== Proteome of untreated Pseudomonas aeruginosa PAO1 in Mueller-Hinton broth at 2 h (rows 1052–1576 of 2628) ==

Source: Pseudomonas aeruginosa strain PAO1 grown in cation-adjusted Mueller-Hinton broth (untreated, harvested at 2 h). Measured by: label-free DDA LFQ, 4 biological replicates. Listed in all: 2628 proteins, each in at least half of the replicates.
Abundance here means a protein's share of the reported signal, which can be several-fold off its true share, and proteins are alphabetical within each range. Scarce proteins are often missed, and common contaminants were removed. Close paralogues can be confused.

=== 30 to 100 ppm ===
aguB, N-carbamoylputrescine amidohydrolase
algR, Positive alginate biosynthesis regulatory protein
algW, AlgW protein
alr, Alanine racemase, biosynthetic
amgS, histidine kinase
amiB, N-acetylmuramoyl-L-alanine amidase AmiC
ampDh3, N-acetylmuramoyl-L-alanine amidase
aotQ, Histidine/lysine/arginine/ornithine transport system permease protein HisQ
apt, Adenine phosphoribosyltransferase
aroE, Shikimate dehydrogenase (NADP(+))
astA, Arginine N-succinyltransferase subunit alpha
atuF, Biotin carboxylase
bdhA, 3-hydroxybutyrate dehydrogenase
betA, Oxygen-dependent choline dehydrogenase
bioC, Malonyl-[acyl-carrier protein] O-methyltransferase
bolA, Morphogene protein BolA
braF, High-affinity branched-chain amino acid transport ATP-binding protein BraF
braG, High-affinity branched-chain amino acid transport ATP-binding protein BraG
cheZ, Protein phosphatase CheZ
chpC, Probable chemotaxis protein
clsA, Cardiolipin synthase A
cmk, Cytidylate kinase
cmoA, Carboxy-S-adenosyl-L-methionine synthase
coaE, Dephospho-CoA kinase
cobO, Corrinoid adenosyltransferase
cpdA, Cyclic AMP (cAMP) Phosphodiesterase, CpdA
cti, Cis/trans isomerase
cyoA, Cytochrome bo(3) ubiquinol oxidase subunit 2
cysA, Sulfate/thiosulfate import ATP-binding protein CysA
cysD, Sulfate adenylyltransferase subunit 2
cysH, Adenosine 5'-phosphosulfate reductase
dauB, NAD(P)H-dependent anabolic L-arginine dehydrogenase DauB
dctA2, C4-dicarboxylate transport protein 2
dctD, C4-dicarboxylate transport transcriptional regulatory protein DctD
dhcA, 3-oxoadipate CoA-transferase
dnaG, DNA primase
dsbG, Thiol:disulfide interchange protein DsbG
dsdA, Probable D-serine dehydratase
dut, Deoxyuridine 5'-triphosphate nucleotidohydrolase
dxr, 1-deoxy-D-xylulose 5-phosphate reductoisomerase
eco, Ecotin
fabF2, 3-oxoacyl-[acyl-carrier-protein] synthase 2
fabI, Enoyl-[acyl-carrier-protein] reductase [NADH] FabI
fadH1, 2,4-dienoyl-CoA reductase FadH1
fdnH, Formate dehydrogenase iron-sulfur subunit
fiuA, Metal-pseudopaline receptor CntO
fleR, Response regulator protein FleR
flgE, Flagellar hook protein FlgE
flgM, Negative regulator of flagellin synthesis
fliA, RNA polymerase sigma factor FliA
fliF, Flagellar M-ring protein
fliG, Flagellar motor switch protein FliG
fliN, Flagellar motor switch protein FliN
fruR, Fructose transport system repressor FruR
ftsX, Cell division protein FtsX
gap, Glyceraldehyde-3-phosphate dehydrogenase
gcvH1, Glycine cleavage system H protein 1
glk, Glucokinase
glnE, Bifunctional glutamine synthetase adenylyltransferase/adenylyl-removing enzyme
glpD, Glycerol-3-phosphate dehydrogenase
glpR, Glycerol-3-phosphate regulon repressor
gltB, Glutamate synthase [NADPH] large chain
glyA2, Serine hydroxymethyltransferase 2
hemN, Oxygen-independent coproporphyrinogen III oxidase
hflD, High frequency lysogenization protein HflD homolog
hflX, GTPase HflX
hisF2, Putative imidazole glycerol phosphate synthase subunit hisF2
hisH1, Imidazole glycerol phosphate synthase subunit HisH 1
hisH2, Imidazole glycerol phosphate synthase subunit HisH 2
hldD, ADP-L-glycero-D-manno-heptose-6-epimerase
hscB, Co-chaperone protein HscB homolog
hutC, Histidine utilization repressor
ihfA, Integration host factor subunit alpha
iscA, Iron-binding protein IscA
iscR, IscR
ispA, Geranyltranstransferase
ispD, 2-C-methyl-D-erythritol 4-phosphate cytidylyltransferase
ispF, 2-C-methyl-D-erythritol 2,4-cyclodiphosphate synthase
kdpA, Potassium-transporting ATPase potassium-binding subunit
kdpD, histidine kinase
kdsB, 3-deoxy-manno-octulosonate cytidylyltransferase
leuC, 3-isopropylmalate dehydratase large subunit
lexA, LexA repressor
lgt, Phosphatidylglycerol--prolipoprotein diacylglyceryl transferase
liuB, Methylcrotonyl-CoA carboxylase, beta-subunit
liuC, 3-methylglutaconyl-CoA hydratase
liuD, Biotin carboxylase
lolB, Outer-membrane lipoprotein LolB
lptC, Lipopolysaccharide export system protein LptC
lpxB, Lipid-A-disaccharide synthase
lpxD, UDP-3-O-acylglucosamine N-acyltransferase
lpxO1, Lipopolysaccharide biosynthetic protein LpxO1
lpxO2, Lipopolysaccharide biosynthetic protein LpxO2
lysP, Lysine-specific permease
mcpK, Methyl-accepting chemotaxis protein McpK
mgtE, Magnesium transporter MgtE
moaC, Cyclic pyranopterin monophosphate synthase
motA, Chemotaxis protein MotA
motB, Chemotaxis protein MotB
mreC, Cell shape-determining protein MreC
msrA, Peptide methionine sulfoxide reductase MsrA
msrB, Peptide methionine sulfoxide reductase MsrB
mtnB, Methylthioribulose-1-phosphate dehydratase
mtnC, Enolase-phosphatase E1
mupP, N-acetylmuramic acid 6-phosphate phosphatase
nadK, NAD kinase
nalD, NalD
nnrD, Bifunctional NAD(P)H-hydrate repair enzyme
np20, Transcriptional regulator np20
nrdR, Transcriptional repressor NrdR
nuoA2, NADH-quinone oxidoreductase subunit A 2
nuoH, NADH-quinone oxidoreductase subunit H
opdC, Histidine porin OpdC
osmE, Osmotically inducible lipoprotein OsmE
PA0011, Probable 2-OH-lauroyltransferase
PA0015, TPR repeat-containing protein PA0015
PA0040, POTRA domain-containing protein
PA0046, DUF4810 domain-containing protein
PA0055, DUF1993 domain-containing protein
PA0068, Uncharacterized protein
PA0078, OmpA-like domain-containing protein
PA0128, Protein YjdM
PA0148, Adenine deaminase
PA0170, SiaC family regulatory phosphoprotein domain-containing protein
PA0171, ATP-binding protein
PA0250, CBS domain-containing protein
PA0295, Probable periplasmic polyamine binding protein
PA0329, UPF0339 protein PA0329
PA0356, HDOD domain-containing protein
PA0370, Ribosomal RNA small subunit methyltransferase D
PA0389, Methionine biosynthesis protein MetW
PA0394, Pyridoxal phosphate homeostasis protein
PA0419, Ribosomal RNA small subunit methyltransferase E
PA0429, Nucleotide-diphospho-sugar transferase
PA0460, DUF2780 domain-containing protein
PA0542, DUF1090 domain-containing protein
PA0547, Probable transcriptional regulator
PA0578, GatB/YqeY domain-containing protein
PA0605, Probable permease of ABC transporter
PA0653, OsmC family protein
PA0658, Probable short-chain dehydrogenase
PA0659, DUF805 domain-containing protein
PA0664, Polymer-forming cytoskeletal protein
PA0744, 3-hydroxyisobutyryl-CoA hydrolase
PA0793, 2-methylaconitate cis-trans isomerase PrpF
PA0838, Glutathione peroxidase
PA0840, Probable oxidoreductase
PA0900, Topoisomerase II
PA0902, Low specificity L-threonine aldolase
PA0935, Nucleoside triphosphate pyrophosphohydrolase
PA0949, NAD(P)H dehydrogenase (quinone)
PA0955, Lipoprotein
PA0968, Thioesterase domain-containing protein
PA1005, Putative beta-barrel assembly-enhancing protease
PA1009, Glycine cleavage system transcriptional repressor
PA1041, Probable outer membrane protein
PA1048, Probable outer membrane protein
PA1068, Probable heat shock protein (Hsp90 family)
PA1076, Acetyl-CoA carboxylase alpha subunit
PA1096, Flagellar protein FliT
PA1137, Probable oxidoreductase
PA1204, NAD(P)H-dependent FMN reductase PA1204
PA1206, DUF1857 family protein
PA1304, Probable oligopeptidase
PA1333, Lipoprotein
PA1494, Mucoidy inhibitor MuiA
PA1550, FixH family protein
PA1571, Multifunctional fatty acid oxidation complex subunit alpha
PA1579, Uncharacterized protein PA1579
PA1597, Dienelactone hydrolase domain-containing protein
PA1602, Probable oxidoreductase
PA1608, Probable chemotaxis transducer
PA1623, Glutathione S-transferase
PA1654, Probable aminotransferase
PA1673, Bacteriohemerythrin
PA1749, N-acetyltransferase domain-containing protein
PA1769, Putative phosphoenolpyruvate synthase regulatory protein
PA1790, tRNA-(Ms[2]io[6]A)-hydroxylase
PA1810, Probable binding protein component of ABC transporter
PA1821, Probable enoyl-CoA hydratase/isomerase
PA1829, Aminoglycoside phosphotransferase domain-containing protein
PA1832, Probable protease
PA2040, Probable glutamine synthetase
PA2111, Carboxyltransferase domain-containing protein
PA2119, Alcohol dehydrogenase (Zn-dependent)
PA2199, Probable dehydrogenase
PA2264, Gluconate 2-dehydrogenase subunit 3 family protein
PA2265, Gluconate dehydrogenase
PA2266, Probable cytochrome c
PA2352, Probable glycerophosphoryl diester phosphodiesterase
PA2453, Lipoprotein YgdI/YgdR-like SH3-like domain-containing protein
PA2481, Cytochrome c domain-containing protein
PA2523, Probable two-component response regulator
PA2537, Probable acyltransferase
PA2554, Probable short-chain dehydrogenase
PA2560, Uncharacterized protein
PA2567, Cyclic di-GMP phosphodiesterase PA2567
PA2581, Lipoprotein
PA2613, Replication-associated recombination protein A
PA2631, Probable acetyl transferase
PA2659, PepSY domain-containing protein
PA2665, Probable transcriptional regulator
PA2666, 6-carboxy-5,6,7,8-tetrahydropterin synthase
PA2732, Helicase ATP-binding domain-containing protein
PA2776, FAD dependent oxidoreductase domain-containing protein
PA2793, Lipoprotein
PA2812, Probable ATP-binding component of ABC transporter
PA2820, Uncharacterized protein
PA2826, Glutathione peroxidase
PA2831, Peptidase M14 domain-containing protein
PA2843, Phospho-2-dehydro-3-deoxyheptonate aldolase
PA2857, Probable ATP-binding component of ABC transporter
PA2900, Probable outer membrane protein
PA2901, DUF4398 domain-containing protein
PA2959, Uncharacterized protein
PA2971, Large ribosomal RNA subunit accumulation protein YceD
PA2983, Probable tolQ-type transport protein
PA2986, Lipoprotein-releasing ABC transporter permease subunit
PA2988, Lipoprotein-releasing ABC transporter permease subunit
PA2990, Probable phosphodiesterase
PA3017, Universal stress protein
PA3021, Lysozyme inhibitor LprI-like N-terminal domain-containing protein
PA3047, Probable D-alanyl-D-alanine carboxypeptidase
PA3074, VWFA domain-containing protein
PA3093, CN hydrolase domain-containing protein
PA3110, SPOR domain-containing protein
PA3131, 2-dehydro-3-deoxy-phosphogluconate aldolase
PA3225, Probable transcriptional regulator
PA3238, Uncharacterized protein
PA3255, Phosphoserine phosphatase
PA3341, Probable transcriptional regulator
PA3413, YebG family protein
PA3450, Probable antioxidant protein
PA3455, Polyphosphate:AMP phosphotransferase
PA3458, Probable transcriptional regulator
PA3459, asparagine synthase (glutamine-hydrolyzing)
PA3496, Leucyl-tRNA synthetase
PA3538, Probable ATP-binding component of ABC transporter
PA3566, ABM domain-containing protein
PA3615, AMP nucleosidase
PA3618, CinA C-terminal domain-containing protein
PA3632, UPF0033 domain-containing protein
PA3664, ArsC family reductase
PA3674, Lipoprotein
PA3691, DUF4398 domain-containing protein
PA3694, Lipoprotein
PA3696, TIGR00266 family protein
PA3726, YaeQ family protein
PA3753, Uncharacterized protein PA3753
PA3768, Probable metallo-oxidoreductase
PA3787, M23 family metallopeptidase
PA3795, Probable oxidoreductase
PA3808, Uncharacterized protein PA3808
PA3819, Glycine zipper 2TM domain-containing protein
PA3828, Lipopolysaccharide export system permease protein LptF
PA3848, C4-dicarboxylate ABC transporter substrate-binding protein
PA3886, TIGR01459 family HAD-type hydrolase
PA3919, PIN domain-containing protein
PA3967, Globin domain-containing protein
PA3979, DUF1820 family protein
PA4026, Probable acetyltransferase
PA4079, Probable dehydrogenase
PA4105, Uncharacterized protein
PA4179, Probable porin
PA4180, Probable acetolactate synthase large subunit
PA4218, Probable transporter
PA4222, Probable ATP-binding component of ABC transporter
PA4292, Phosphate transporter
PA4308, AAA+ ATPase domain-containing protein
PA4336, DJ-1/PfpI domain-containing protein
PA4387, Membrane protein FxsA
PA4390, Peptide chain release factor RF-3
PA4445, GTP cyclohydrolase 1 type 2 homolog
PA4451, BolA family transcriptional regulator
PA4456, Intermembrane phospholipid transport system ATP-binding protein MlaF
PA4571, Probable cytochrome c
PA4577, Uncharacterized protein
PA4604, CobW C-terminal domain-containing protein
PA4611, DUF465 domain-containing protein
PA4619, Probable c-type cytochrome
PA4644, Cupin fold metalloprotein WbuC cupin domain-containing protein
PA4656, TIGR01777 family protein
PA4657, Renalase
PA4684, Uncharacterized protein
PA4699, Uncharacterized protein
PA4717, Neutral zinc metallopeptidase
PA4722, Aminotransferase
PA4738, UPF0337 protein PA4738
PA4739, Osmotically-inducible protein Y
PA4795, Uncharacterized protein
PA4798, UPF0157 protein PA4798
PA4827, Arylamine N-acetyltransferase
PA4851, Zinc finger/thioredoxin putative domain-containing protein
PA4872, Oxaloacetate decarboxylase
PA4889, Probable oxidoreductase
PA4899, Probable aldehyde dehydrogenase
PA4916, Nudix hydrolase domain-containing protein
PA4918, nicotinamidase
PA4966, Phytase-like domain-containing protein
PA4992, NADP-dependent oxidoreductase domain-containing protein
PA4998, Toluene tolerance protein
PA5007, Lipopolysaccharide kinase
PA5022, Mechanosensitive channel MscK
PA5055, Gamma-butyrobetaine hydroxylase-like N-terminal domain-containing protein
PA5075, Putative glutamine transport system permease protein GlnP
PA5113, DUF3999 domain-containing protein
PA5133, M23ase beta-sheet core domain-containing protein
PA5139, Solute-binding protein family 3/N-terminal domain-containing protein
PA5198, Murein tetrapeptide carboxypeptidase
PA5202, Thioesterase domain-containing protein
PA5229, EVE domain-containing protein
PA5269, Uncharacterized protein
PA5279, DUF484 family protein
PA5301, Probable transcriptional regulator
PA5305, DUF1318 domain-containing protein
PA5313, Probable pyridoxal-dependent aminotransferase
PA5317, Probable binding protein component of ABC dipeptide transporter
PA5333, DUF4870 domain-containing protein
PA5335, YicC family protein
PA5340, Lipoprotein
PA5364, Probable two-component response regulator
PA5371, HotDog ACOT-type domain-containing protein
PA5414, Uncharacterized protein
PA5494, DUF2782 domain-containing protein
PA5502, Lipoprotein
PA5521, Probable short-chain dehydrogenase
PA5530, Probable MFS dicarboxylate transporter
PA5546, Polyketide synthase-like methyltransferase domain-containing protein
parR, Two-component response regulator, ParR
pbpG, D-alanyl-D-alanine endopeptidase
pchG, Pyochelin biosynthetic protein PchG
pcm, Protein-L-isoaspartate O-methyltransferase
pctA, Methyl-accepting chemotaxis protein PctA
pdxJ, Pyridoxine 5'-phosphate synthase
pgl, 6-phosphogluconolactonase
phoU, Phosphate-specific transport system accessory protein PhoU homolog
phuR, Heme/hemoglobin uptake outer membrane receptor PhuR
phzS, 5-methylphenazine-1-carboxylate 1-monooxygenase
pilC, Type IV pilus assembly protein PilC
pilE, Type IV pilus non-core minor pilin PilE
pilO, Type IV pilus inner membrane component PilO
pilR, Response regulator protein PilR
plsB, Glycerol-3-phosphate acyltransferase
potA2, Spermidine/putrescine import ATP-binding protein PotA 2
potD, Putrescine/cadaverine-binding protein
ppiA, Peptidyl-prolyl cis-trans isomerase A
ppkA, non-specific serine/threonine protein kinase
pqsB, 2-heptyl-4(1H)-quinolone synthase subunit PqsB
pqsC, 2-heptyl-4(1H)-quinolone synthase subunit PqsC
pqsL, Probable FAD-dependent monooxygenase
priA, Replication restart protein PriA
prmA, Ribosomal protein L11 methyltransferase
prmB, Ribosomal protein uL3 glutamine methyltransferase
prtR, HTH-type transcriptional regulator PrtR
pscB, Type III export apparatus protein
psrA, Transcriptional regulator PsrA
pstB, Phosphate import ATP-binding protein PstB
pstS, Phosphate-binding protein PstS
pvdQ, Acyl-homoserine lactone acylase PvdQ
queA, S-adenosylmethionine:tRNA ribosyltransferase-isomerase
queF, NADPH-dependent 7-cyano-7-deazaguanine reductase
quiP, Acyl-homoserine lactone acylase QuiP
ratA, Ribosome association toxin RatA
recQ, DNA helicase RecQ
retS, histidine kinase
ribD, Riboflavin biosynthesis protein RibD
ribF, Riboflavin biosynthesis protein
rlmD, 23S rRNA (uracil(1939)-C(5))-methyltransferase RlmD
rlmE, Ribosomal RNA large subunit methyltransferase E
rlmF, Ribosomal RNA large subunit methyltransferase F
rlmH, Ribosomal RNA large subunit methyltransferase H
rlmJ, Ribosomal RNA large subunit methyltransferase J
rlpA, Endolytic peptidoglycan transglycosylase RlpA
rluC, Ribosomal large subunit pseudouridine synthase C
rluD, Ribosomal large subunit pseudouridine synthase D
rnc, Ribonuclease 3
rnd, Ribonuclease D
rnhB, Ribonuclease HII
rpoS, RNA polymerase sigma factor RpoS
rsmG, Ribosomal RNA small subunit methyltransferase G
rsmH, Ribosomal RNA small subunit methyltransferase H
rubA1, Rubredoxin-1
ruvA, Holliday junction branch migration complex subunit RuvA
sbcB, Exodeoxyribonuclease I
sbp, Sulfate-binding protein
selU, tRNA 2-selenouridine synthase
sltB1, Soluble lytic transglycosylase B
speE2, Polyamine aminopropyltransferase 2
spoT, guanosine-3',5'-bis(diphosphate) 3'-diphosphatase
srkA, Stress response kinase A
sspB, Stringent starvation protein B
sstT, Serine/threonine transporter SstT
tagJ, Type VI secretion system accessory component TagJ
tesB, Acyl-CoA thioesterase 2
thiO, Glycine oxidase
thrB, Homoserine kinase
thrH, Phosphoserine phosphatase ThrH
tlpQ, Methyl-accepting chemotaxis protein TlpQ
tmk, Thymidylate kinase
tolA, Tol-Pal system protein TolA
trmD, tRNA (guanine-N(1)-)-methyltransferase
trmJ, tRNA (cytidine/uridine-2'-O-)-methyltransferase TrmJ
trpD, Anthranilate phosphoribosyltransferase
trpG, Anthranilate synthase component 2
tsaD, tRNA N6-adenosine threonylcarbamoyltransferase
ttcA, tRNA-cytidine(32) 2-sulfurtransferase
tusA, Sulfur carrier protein TusA
tyrS1, Tyrosine--tRNA ligase 1
ubiH, UbiH protein
ubiJ, Ubiquinone biosynthesis accessory factor UbiJ
ubiK, Ubiquinone biosynthesis accessory factor UbiK
uppS, Ditrans,polycis-undecaprenyl-diphosphate synthase ((2E,6E)-farnesyl-diphosphate specific)
usg, USG-1 protein homolog
waaF, lipopolysaccharide heptosyltransferase II
waaG, UDP-glucose:(Heptosyl) LPS alpha 1,3-glucosyltransferase WaaG
wapR, Alpha-1,3-rhamnosyltransferase WapR
xcpQ, Secretin XcpQ
xcpT, Type II secretion system core protein G
yfiB, Outer-membrane lipoprotein YfiB
zapA, Cell division protein ZapA

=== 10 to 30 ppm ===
aceK, Isocitrate dehydrogenase kinase/phosphatase
acsA2, Acetyl-coenzyme A synthetase 2
ampDh2, N-acetylmuramoyl-L-alanine amidase
apaG, Protein ApaG
argR, HTH-type transcriptional regulator ArgR
atuD, Citronellyl-CoA dehydrogenase involved in catabolism of citronellol
bfmS, histidine kinase
ccoQ2, Cytochrome c oxidase, cbb3-type, CcoQ subunit
cds1, L-cysteine desulfhydrase Cds1
clpS, ATP-dependent Clp protease adapter protein ClpS
desT, DesT
dsbD1, Thiol:disulfide interchange protein DsbD 1
dsbE, Thiol:disulfide interchange protein DsbE
eda, 2-dehydro-3-deoxy-phosphogluconate aldolase
epd, Erythrose-4-phosphate dehydrogenase
fapF, Functional amyloid transporter FapF
fdhE, Protein FdhE homolog
fliS, Flagellar secretion chaperone FliSB
gbt, Glycine betaine transmethylase
gloB, Hydroxyacylglutathione hydrolase
gltD, Glutamate synthase small chain
hchA, Protein/nucleic acid deglycase HchA
hisE, Phosphoribosyl-ATP pyrophosphatase
hisI, Phosphoribosyl-AMP cyclohydrolase
holA, DNA polymerase III subunit delta
holB, DNA polymerase III subunit delta'
kynA, Tryptophan 2,3-dioxygenase
leuD, 3-isopropylmalate dehydratase small subunit
liuE, 3-hydroxy-3-isohexenylglutaryl-CoA/hydroxy-methylglutaryl-CoA lyase
liuR, Regulator of liu genes
lldD, L-lactate dehydrogenase
lolD, Lipoprotein-releasing system ATP-binding protein LolD
lptA, 1-acyl-sn-glycerol-3-phosphate acyltransferase
lrp, Leucine-responsive regulatory protein
migA, Alpha-1,6-rhamnosyltransferase MigA
moeA2, Molybdopterin molybdenumtransferase
moeB, Molybdopterin-synthase adenylyltransferase
murB, UDP-N-acetylenolpyruvoylglucosamine reductase
nadB, L-aspartate oxidase
narX, Sensor protein
ndh, NADH dehydrogenase
nqrB, Na(+)-translocating NADH-quinone reductase subunit B
nuoL, NADH-quinone oxidoreductase subunit L
opdO, Pyroglutatmate porin OpdO
PA0047, Lipoprotein
PA0080, Type VI secretion system lipoprotein TssJ
PA0359, Multidrug transporter
PA0392, Uncharacterized protein PA0392
PA0418, Uncharacterized protein
PA0541, Cytochrome c
PA0563, DUF805 domain-containing protein
PA0832, Metallo-beta-lactamase domain-containing protein
PA0947, Uncharacterized protein
PA1044, Copper resistance protein D domain-containing protein
PA1140, Cupin type-2 domain-containing protein
PA1203, Peroxiredoxin
PA1244, LasR-specific antiactivator QslA domain-containing protein
PA1271, Probable tonB-dependent receptor
PA1344, Probable short-chain dehydrogenase
PA1526, Probable transcriptional regulator
PA2163, 4-alpha-glucanotransferase
PA2331, Carboxymuconolactone decarboxylase-like domain-containing protein
PA2529, TldD/PmbA family protein
PA2725, Probable chaperone
PA2821, Probable glutathione S-transferase
PA2895, Anti-sigma factor SbrR
PA2982, Biopolymer transporter ExbD
PA3010, PasA protein
PA3084, DUF2797 domain-containing protein
PA3723, Probable FMN oxidoreductase
PA3785, Copper chaperone PCu(A)C
PA3833, DNA polymerase III subunit chi
PA3931, Methionine ABC transporter substrate-binding protein
PA4012, Lon N-terminal domain-containing protein
PA4017, Oxidoreductase
PA4135, Probable transcriptional regulator
PA4348, Metallo-beta-lactamase domain-containing protein
PA4369, LemA family protein
PA5108, Outer membrane protein assembly factor BamE domain-containing protein
PA5138, Solute-binding protein family 3/N-terminal domain-containing protein
PA5210, Probable secretion pathway ATPase
PA5221, Probable FAD-dependent monooxygenase
PA5330, DUF4124 domain-containing protein
PA5433, N-acetyltransferase domain-containing protein
PA5481, Uncharacterized protein PA5481
PA5504, D-methionine ABC transporter membrane protein
PA5506, HTH rpiR-type domain-containing protein
PA5508, Probable glutamine synthetase
PA5527, Knr4/Smi1-like domain-containing protein
pchB, Isochorismate pyruvate lyase
pcpS, Enterobactin synthase component D
pdxB, Erythronate-4-phosphate dehydrogenase
phzE1, anthranilate synthase
pilB, Type IV pilus assembly ATPase PilB
pilP, Type IV pilus inner membrane component PilP
pqsD, Anthraniloyl-CoA anthraniloyltransferase
pssA, CDP-diacylglycerol--serine O-phosphatidyltransferase
pvdH, L-2,4-diaminobutyrate:2-ketoglutarate 4-aminotransferase, PvdH
pvdJ, PvdJ
recR, Recombination protein RecR
rnpA, Ribonuclease P protein component
rppH, RNA pyrophosphohydrolase
rsmC, Ribosomal RNA small subunit methyltransferase C
tpm, Thiopurine S-methyltransferase
uppP, Undecaprenyl-diphosphatase